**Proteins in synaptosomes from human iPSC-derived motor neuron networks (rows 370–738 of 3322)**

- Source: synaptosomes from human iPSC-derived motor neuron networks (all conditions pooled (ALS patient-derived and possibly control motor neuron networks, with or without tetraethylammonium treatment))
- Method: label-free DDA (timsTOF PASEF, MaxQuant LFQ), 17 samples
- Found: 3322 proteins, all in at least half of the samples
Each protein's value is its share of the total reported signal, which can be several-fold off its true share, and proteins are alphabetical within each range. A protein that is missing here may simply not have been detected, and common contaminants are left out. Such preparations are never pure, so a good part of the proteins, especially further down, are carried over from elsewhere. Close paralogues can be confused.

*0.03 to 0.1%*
L-aminoadipate-semialdehyde dehydrogenase-phosphopantetheinyl transferase (AASDHPPT); Abl interactor 1 (ABI1); Acetyl-CoA carboxylase 1 (ACACA); Acetyl-CoA acetyltransferase, mitochondrial (ACAT1); Low molecular weight phosphotyrosine protein phosphatase (ACP1); Actin beta (ACTB); Beta-actin-like protein 2 (ACTBL2); Actin, alpha cardiac muscle 1 (ACTC1/ACTG2/ACTA2/…); Alpha-actinin-1 (ACTN1).
Alpha-actinin-4 (ACTN4); Beta-centractin (ACTR1B); Adenylosuccinate synthetase isozyme 2 (ADSS2); Adenylate kinase 2, mitochondrial (AK2); Aldo-keto reductase family 1 member A1 (AKR1A1); Aldehyde dehydrogenase, mitochondrial (ALDH2); Fructose-bisphosphate aldolase C (ALDOC); Amphiphysin (AMPH); Annexin A1 (ANXA1).
Annexin A11 (ANXA11); Annexin A5 (ANXA5); Acylamino-acid-releasing enzyme (APEH); Actin-related protein 2/3 complex subunit 1A (ARPC1A); Actin-related protein 2/3 complex subunit 2 (ARPC2); Actin-related protein 2/3 complex subunit 4 (ARPC4); Caytaxin (ATCAY); Bifunctional purine biosynthesis protein ATIC (ATIC); Sodium/potassium-transporting ATPase subunit alpha-1 (ATP1A1).
Plasma membrane calcium-transporting ATPase 1 (ATP2B1); ATP synthase F(0) complex subunit k, mitochondrial (ATP5MK); Ataxin-10 (ATXN10); Myc box-dependent-interacting protein 1 (BIN1); Transcription factor BTF3 homolog 4 (BTF3L4); Complement component 1 Q subcomponent-binding protein, mitochondrial (C1QBP); Calcyclin-binding protein (CACYBP); Caldesmon (CALD1); Calreticulin (CALR).
Adenylyl cyclase-associated protein 2 (CAP2); F-actin-capping protein subunit beta (CAPZB); Histone-arginine methyltransferase CARM1 (CARM1); Capping protein, Arp2/3 and myosin-I linker protein 2 (CARMIL2); Chromobox protein homolog 3 (CBX3); Coiled-coil domain-containing protein 124 (CCDC124); Hsp90 co-chaperone Cdc37 (CDC37); Cell division control protein 42 homolog (CDC42); Cadherin-2 (CDH2).
Charged multivesicular body protein 4b (CHMP4B); Charged multivesicular body protein 5 (CHMP5); Cold-inducible RNA-binding protein (CIRBP); Creatine kinase U-type, mitochondrial (CKMT1A); Calponin-3 (CNN3); Collagen alpha-1(I) chain (COL1A1); COP9 signalosome complex subunit 3 (COPS3); Cytochrome c oxidase subunit 4 isoform 1, mitochondrial (COX4I1); Cytochrome c oxidase subunit 5B, mitochondrial (COX5B).
Complexin-2 (CPLX2); Casein kinase II subunit alpha (CSNK2A1/CSNK2A3); Cysteine and glycine-rich protein 1 (CSRP1); Cysteine and glycine-rich protein 2 (CSRP2); Cystatin-B (CSTB); Catenin alpha-1 (CTNNA1); Cathepsin D (CTSD); Dynactin subunit 1 (DCTN1); Dynactin subunit 2 (DCTN2).
Dynactin subunit 4 (DCTN4); DNA damage-binding protein 1 (DDB1); Dolichyl-diphosphooligosaccharide--protein glycosyltransferase 48 kDa subunit (DDOST); Probable ATP-dependent RNA helicase DDX17 (DDX17); ATP-dependent RNA helicase DDX3X (DDX3X); Probable ATP-dependent RNA helicase DDX6 (DDX6); Dehydrogenase/reductase SDR family member 4 (DHRS4/DHRS4L2); ATP-dependent RNA helicase A (DHX9); Dihydropyrimidinase-related protein 3 (DPYSL3).
Cytoplasmic dynein 1 light intermediate chain 2 (DYNC1LI2); Dynein light chain 2, cytoplasmic (DYNLL2); Delta(3,5)-Delta(2,4)-dienoyl-CoA isomerase, mitochondrial (ECH1); Enoyl-CoA hydratase, mitochondrial (ECHS1); Proteasome adapter and scaffold protein ECM29 (ECPAS); EGF-like repeat and discoidin I-like domain-containing protein 3 (EDIL3); Elongation factor 1-alpha 2 (EEF1A2); EH domain-containing protein 1 (EHD1); Eukaryotic translation initiation factor 3 subunit A (EIF3A).
Eukaryotic translation initiation factor 3 subunit J (EIF3J); Eukaryotic initiation factor 4A-II (EIF4A2); Eukaryotic translation initiation factor 4E-binding protein 2 (EIF4EBP2); Eukaryotic translation initiation factor 4 gamma 1 (EIF4G1); Eukaryotic translation initiation factor 4 gamma 2 (EIF4G2); Eukaryotic translation initiation factor 4H (EIF4H); Elongin-C (ELOC); Emerin (EMD); Epsin-1 (EPN1).
Bifunctional glutamate/proline--tRNA ligase (EPRS1); Endoplasmic reticulum resident protein 29 (ERP29); S-formylglutathione hydrolase (ESD); Exocyst complex component 4 (EXOC4); Ezrin (EZR); Fatty acid-binding protein 5 (FABP5); Fatty acid-binding protein, brain (FABP7); Phenylalanine--tRNA ligase alpha subunit (FARSA); Ubiquitin-like FUBI-ribosomal protein eS30 fusion protein (FAU).
Farnesyl pyrophosphate synthase (FDPS); Fibroblast growth factor-binding protein 3 (FGFBP3); Fibronectin type III and SPRY domain-containing protein 1 (FSD1); Far upstream element-binding protein 1 (FUBP1); Glycine--tRNA ligase (GARS1); Ganglioside-induced differentiation-associated protein 1 (GDAP1); Glial fibrillary acidic protein (GFAP); Lactoylglutathione lyase (GLO1); Glyoxalase domain-containing protein 4 (GLOD4).
GDP-mannose 4,6 dehydratase (GMDS); Guanine nucleotide-binding protein G(i) subunit alpha-2 (GNAI2); Guanine nucleotide-binding protein G(q) subunit alpha (GNAQ); Guanine nucleotide-binding protein G(s) subunit alpha isoforms short (GNAS); Gephyrin (GPHN); Glucose-6-phosphate isomerase (GPI); G protein-regulated inducer of neurite outgrowth 1 (GPRIN1); Growth factor receptor-bound protein 2 (GRB2); Glyoxylate reductase/hydroxypyruvate reductase (GRHPR).
Glycogen synthase kinase-3 beta (GSK3B); Histone H1.0 (H1-0); Histone H1.10 (H1-10); Histone H1.3 (H1-3); Histone H2AX (H2AX); Histone H2A.V (H2AZ2/H2AZ1); Hydroxyacylglutathione hydrolase, mitochondrial (HAGH); Vigilin (HDLBP); Heterogeneous nuclear ribonucleoproteins A2/B1 (HNRNPA2B1).
Heterogeneous nuclear ribonucleoprotein A3 (HNRNPA3); Heterogeneous nuclear ribonucleoprotein H3 (HNRNPH3); Heterogeneous nuclear ribonucleoprotein R (HNRNPR); Heterochromatin protein 1-binding protein 3 (HP1BP3); GTPase HRas (HRAS); Histidine-rich glycoprotein (HRG); 3-hydroxyacyl-CoA dehydrogenase type-2 (HSD17B10); Heat shock 70 kDa protein 6 (HSPA6/HSPA7); 10 kDa heat shock protein, mitochondrial (HSPE1).
Serine protease HTRA1 (HTRA1); Isocitrate dehydrogenase [NADP], mitochondrial (IDH2); Insulin-like growth factor 2 mRNA-binding protein 1 (IGF2BP1); Insulin-like growth factor 2 mRNA-binding protein 3 (IGF2BP3); Interleukin enhancer-binding factor 2 (ILF2); MICOS complex subunit MIC60 (IMMT); Inosine-5'-monophosphate dehydrogenase 2 (IMPDH2); Inositol-3-phosphate synthase 1 (ISYNA1); Jupiter microtubule associated homolog 2 (JPT2).
Lysine--tRNA ligase (KARS1); Importin subunit alpha-1 (KPNA2); Importin subunit beta-1 (KPNB1); La-related protein 1 (LARP1); LIM and SH3 domain protein 1 (LASP1); Lamin-B1 (LMNB1); Lysophosphatidylcholine acyltransferase 2 (LPCAT2); Limbic system-associated membrane protein (LSAMP); Protein LSM12 (LSM12).
Microtubule-associated protein 1 light chain 3 alpha (MAP1LC3A); Microtubule-associated protein 4 (MAP4); Mitogen-activated protein kinase 3 (MAPK3); MTOR-associated protein MEAK7 (MEAK7); Protein AF1q (MLLT11); Moesin (MSN); Microtubule cross-linking factor 2 (MTCL2); C-1-tetrahydrofolate synthase, cytoplasmic (MTHFD1); Myosin regulatory light chain 12A (MYL12A/MYL12B).
Unconventional myosin-Va (MYO5A); Nuclear autoantigenic sperm protein (NASP); Nucleolin (NCL); NADH dehydrogenase [ubiquinone] 1 alpha subcomplex subunit 2 (NDUFA2); NADH dehydrogenase [ubiquinone] 1 beta subcomplex subunit 4 (NDUFB4); NADH dehydrogenase [ubiquinone] iron-sulfur protein 3, mitochondrial (NDUFS3); Adaptin ear-binding coat-associated protein 1 (NECAP1); Ubiquitin-like protein NEDD8 (NEDD8); NSFL1 cofactor p47 (NSFL1C).
N-terminal Xaa-Pro-Lys N-methyltransferase 1 (NTMT1); Nuclear migration protein nudC (NUDC); Nuclear transport factor 2 (NUTF2); NACHT and WD repeat domain-containing protein 2 (NWD2); Neuronal tyrosine-phosphorylated phosphoinositide-3-kinase adapter 2 (NYAP2); Protein O-GlcNAcase (OGA); Ubiquitin thioesterase OTUB1 (OTUB1); Protein disulfide-isomerase (P4HB); Polyadenylate-binding protein-interacting protein 1 (PAIP1).
Palladin (PALLD); Poly [ADP-ribose] polymerase 1 (PARP1); Pterin-4-alpha-carbinolamine dehydratase (PCBD1); Protocadherin-7 (PCDH7); Pyruvate dehydrogenase E1 component subunit alpha, somatic form, mitochondrial (PDHA1); Prefoldin subunit 6 (PFDN6); 6-phosphogluconolactonase (PGLS); Prohibitin-2 (PHB2); Phosphatidylinositol-binding clathrin assembly protein (PICALM).
Polymeric immunoglobulin receptor (PIGR); Inactive phospholipase C-like protein 1 (PLCL1); 5'-3' exonuclease PLD3 (PLD3); Plexin-A1 (PLXNA1); Inorganic pyrophosphatase (PPA1); Inorganic pyrophosphatase 2, mitochondrial (PPA2); Platelet basic protein (PPBP); Inositol hexakisphosphate and diphosphoinositol-pentakisphosphate kinase 2 (PPIP5K2); Serine/threonine-protein phosphatase PP1-beta catalytic subunit (PPP1CB).
Protein phosphatase 1 regulatory subunit 14C (PPP1R14C); Protein phosphatase 1 regulatory subunit 7 (PPP1R7); Serine/threonine-protein phosphatase 2A catalytic subunit alpha isoform (PPP2CA/PPP2CB); Serine/threonine-protein phosphatase 2A 56 kDa regulatory subunit epsilon isoform (PPP2R5E); PRA1 family protein 2 (PRAF2); Peroxiredoxin-4 (PRDX4); Glucosidase 2 subunit beta (PRKCSH); DNA-dependent protein kinase catalytic subunit (PRKDC); Proline-rich protein 36 (PRR36).
PC4 and SFRS1-interacting protein (PSIP1); Proteasome subunit alpha type-2 (PSMA2); Proteasome subunit alpha type-3 (PSMA3); 26S proteasome regulatory subunit 7 (PSMC2); 26S proteasome regulatory subunit 6B (PSMC4); 26S proteasome non-ATPase regulatory subunit 10 (PSMD10); 26S proteasome non-ATPase regulatory subunit 6 (PSMD6); Proteasome inhibitor PI31 subunit (PSMF1); Prostaglandin E synthase 3 (PTGES3).
Parathymosin (PTMS); Dihydropteridine reductase (QDPR); Ras-related protein Rab-3A (RAB3A); Ras-related protein Rab-7a (RAB7A); RNA guanine-N7 methyltransferase activating subunit (RAMAC/RAMACL); GTP-binding nuclear protein Ran (RAN); E3 SUMO-protein ligase RanBP2 (RANBP2); Ras-related protein Rap-1b (RAP1B/RAP1BL); Histone-binding protein RBBP7 (RBBP7).
RNA-binding motif protein, X chromosome (RBMX/RBMXL1); Chaperone Ric-8A (RIC8A); Large ribosomal subunit protein uL11 (RPL12); Large ribosomal subunit protein eL13 (RPL13); Large ribosomal subunit protein eL20 (RPL18A); Large ribosomal subunit protein eL21 (RPL21); Large ribosomal subunit protein eL22 (RPL22); Large ribosomal subunit protein uL24 (RPL26); Large ribosomal subunit protein eL29 (RPL29).
Large ribosomal subunit protein eL30 (RPL30); Large ribosomal subunit protein eL31 (RPL31); Large ribosomal subunit protein eL32 (RPL32); Large ribosomal subunit protein eL33 (RPL35A); Large ribosomal subunit protein uL4 (RPL4); Large ribosomal subunit protein eL8 (RPL7A); Dolichyl-diphosphooligosaccharide--protein glycosyltransferase subunit 1 (RPN1); Small ribosomal subunit protein eS10 (RPS10); Small ribosomal subunit protein uS11 (RPS14).
Small ribosomal subunit protein eS17 (RPS17); Small ribosomal subunit protein uS13 (RPS18); Small ribosomal subunit protein eS19 (RPS19); Small ribosomal subunit protein uS5 (RPS2); Small ribosomal subunit protein eS25 (RPS25); Small ribosomal subunit protein eS28 (RPS28); Small ribosomal subunit protein uS3 (RPS3); Small ribosomal subunit protein eS1 (RPS3A); Small ribosomal subunit protein eS6 (RPS6).
Small ribosomal subunit protein eS7 (RPS7); Small ribosomal subunit protein eS8 (RPS8); RuvB-like 1 (RUVBL1); Scaffold attachment factor B1 (SAFB); SAP domain-containing ribonucleoprotein (SARNP); Serine--tRNA ligase, mitochondrial (SARS2); Secretory carrier-associated membrane protein 1 (SCAMP1); Sterol carrier protein 2 (SCP2); Syntenin-1 (SDCBP).
Protein SEC13 homolog (SEC13); Septin-5 (SEPTIN5); Septin-6 (SEPTIN6); Septin-9 (SEPTIN9); Sideroflexin-3 (SFXN3); Protein Shroom2 (SHROOM2); Electrogenic aspartate/glutamate antiporter SLC25A13, mitochondrial (SLC25A13); SRA stem-loop-interacting RNA-binding protein, mitochondrial (SLIRP); Structural maintenance of chromosomes protein 1A (SMC1A).
Clathrin coat assembly protein AP180 (SNAP91); Staphylococcal nuclease domain-containing protein 1 (SND1); Sorting nexin-3 (SNX3); Sorbin and SH3 domain-containing protein 1 (SORBS1); Osteopontin (SPP1); Proto-oncogene tyrosine-protein kinase Src (SRC/FYN); Signal recognition particle 14 kDa protein (SRP14); Serine/arginine-rich splicing factor 3 (SRSF3); Lupus La protein (SSB).
Syntaxin-7 (STX7); Protein SGT1 homolog (SUGT1); SUN domain-containing protein 2 (SUN2); Synergin gamma (SYNRG); Transaldolase (TALDO1); TAR DNA-binding protein 43 (TARDBP); Threonine--tRNA ligase 1, cytoplasmic (TARS1); Tubulin-folding cofactor B (TBCB); Tubulin-specific chaperone E (TBCE).
Talin-1 (TLN1); Tropomodulin-2 (TMOD2); Toll-interacting protein (TOLLIP); Target of Myb1 membrane trafficking protein (TOM1); TOM1-like protein 2 (TOM1L2); Tropomyosin alpha-1 chain (TPM1); Nucleoprotein TPR (TPR); Transformer-2 protein homolog beta (TRA2B); Tripartite motif-containing protein 2 (TRIM2).
Hamartin (TSC1); Twinfilin-1 (TWF1); Valine--tRNA ligase (VARS1); Prefoldin subunit 3 (VBP1); Vinculin (VCL); Vacuolar protein sorting-associated protein 33A (VPS33A); WASH complex subunit 4 (WASHC4); DNA repair protein complementing XP-A cells (XPA); X-ray repair cross-complementing protein 6 (XRCC6).
Zinc finger C2HC domain-containing protein 1A (ZC2HC1A); Zinc finger CCCH domain-containing protein 4 (ZC3H4).

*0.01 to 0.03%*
Fatty acid CoA ligase Acsl3 (ACSL3); THO complex subunit 4 (ALYREF); Rho guanine nucleotide exchange factor 18 (ARHGEF18); Splicing regulator ARVCF (ARVCF); Sodium/potassium-transporting ATPase subunit beta-1 (ATP1B1); Baculoviral IAP repeat-containing protein 2 (BIRC2); BolA-like protein 2 (BOLA2); CaM kinase-like vesicle-associated protein (CAMKV); Cytochrome c oxidase subunit 6B1 (COX6B1); Cartilage acidic protein 1 (CRTAC1); Catenin delta-2 (CTNND2); Protein CutA (CUTA); Cytochrome c (CYCS); Dystonin (DST); Cytoplasmic dynein 1 light intermediate chain 1 (DYNC1LI1); Eukaryotic translation initiation factor 2 subunit 1 (EIF2S1); Eukaryotic translation initiation factor 3 subunit I (EIF3I); Filamin-A (FLNA); Glypican-2 (GPC2); Histone H2B type 3-B (H2BC26).
Hepatoma-derived growth factor (HDGF); High mobility group protein B1 (HMGB1/HMGB1P1); Heterogeneous nuclear ribonucleoprotein H (HNRNPH1); Integrin alpha-V (ITGAV); Kinesin light chain 2 (KLC2); Myotrophin (MTPN); Beta-soluble NSF attachment protein (NAPB); 2-oxoglutarate dehydrogenase complex component E1 (OGDH); Pyruvate dehydrogenase E1 component subunit beta, mitochondrial (PDHB); Protein disulfide-isomerase A4 (PDIA4); Perilipin-3 (PLIN3); Plexin-A3 (PLXNA3); Liprin-alpha-3 (PPFIA3); Protein phosphatase 3 catalytic subunit alpha (PPP3CA); U4/U6 small nuclear ribonucleoprotein Prp3 (PRPF3); Phosphoribosyl pyrophosphate synthase-associated protein 2 (PRPSAP2); Proteasome subunit alpha type-6 (PSMA6); Proteasome subunit alpha type-7 (PSMA7); Proteasome subunit beta type-6 (PSMB6); 26S proteasome non-ATPase regulatory subunit 4 (PSMD4).
Ras-related protein Rab-3C (RAB3C); Ras-related C3 botulinum toxin substrate 1 (RAC1); Ras-related C3 botulinum toxin substrate 3 (RAC3); Ras-related protein Ral-B (RALB); RNA-binding protein Raly (RALY); E3 ubiquitin-protein ligase RBX1 (RBX1); Large ribosomal subunit protein uL18 (RPL5); Small ribosomal subunit protein uS12 (RPS23); RNA-splicing ligase RtcB homolog (RTCB); Selenide, water dikinase 1 (SEPHS1); Sideroflexin-1 (SFXN1); ADP/ATP translocase 2 (SLC25A5); Sodium/hydrogen exchanger 6 (SLC9A6); Spermine synthase (SMS); Synaptic vesicle glycoprotein 2A (SV2A); Transcription initiation factor TFIID subunit 4B (TAF4B); Testin (TES); Thyroid hormone receptor-associated protein 3 (THRAP3); Talin-2 (TLN2); Tropomodulin-3 (TMOD3).
Ubiquitin carboxyl-terminal hydrolase 14 (USP14).